MEE23 Monolignol oxidoreductase AtBBE-like 15 in Arabidopsis thaliana

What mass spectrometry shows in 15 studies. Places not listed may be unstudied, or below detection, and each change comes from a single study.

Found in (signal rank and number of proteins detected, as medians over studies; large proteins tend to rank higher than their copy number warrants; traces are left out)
seed  #1000 of 7800 (1 study)
dry seed  #680 of 2800 (1 study)
seedling  #3100 of 6100 (5 studies, 630 to 4100)
root  #3800 of 7100 (4 studies, 2400 to 4600)
whole plant  #5400 of 8400 (2 studies, 3800 to 7000)

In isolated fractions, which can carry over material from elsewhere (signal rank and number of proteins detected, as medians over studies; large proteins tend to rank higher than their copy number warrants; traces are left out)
leaf apoplast, apoplastic fluid  #440 of 1800 (1 study)
seed, monosomes  #910 of 6300 (1 study)
leaf apoplast, apoplastic fluid (Arabidopsis thaliana with Albugo laibachii)  #550 of 2000 (1 study)
seed, polysomes  #1300 of 5300 (1 study)

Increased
Cvi-0 vs Col-0, imbibed seeds, monosomal fraction — seeds of Arabidopsis thaliana accession Cvi-0 vs seeds of Arabidopsis thaliana accession Col-0 — 2.1-fold (n=3)
150 mM NaCl for 2 days vs untreated, in Col-0 — seedlings of Arabidopsis thaliana Col-0 — 2.1-fold (n=3)
nitrogen starvation vs control with nitrogen — Arabidopsis thaliana Col-0 plants — 3.5-fold (n=4)
nitrogen starvation vs control with nitrogen, in atg5 knockout — Arabidopsis thaliana plants — 3.1-fold (n=4)
nitrogen starvation vs control with nitrogen, in atg7 knockout — Arabidopsis thaliana plants — 1.9-fold (n=4)
nitrogen starvation vs control with nitrogen, in atg8 nine-gene mutant — Arabidopsis thaliana plants — 2.1-fold (n=4)

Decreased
10 mM KNO3 vs 1 mM KNO3, in anac mutant — roots of 11-day-old Arabidopsis thaliana seedlings — 1.6-fold (n=3)
24 h white light vs 0 h (etiolated) — whole seedlings of Arabidopsis thaliana Col-0 grown 3 days in the dark — 1.5-fold (n=3)
72 h white light vs 0 h (etiolated) — whole seedlings of Arabidopsis thaliana Col-0 grown 3 days in the dark — 2.2-fold (n=3)
96 h white light vs 0 h (etiolated) — whole seedlings of Arabidopsis thaliana Col-0 grown 3 days in the dark — 2.4-fold (n=3)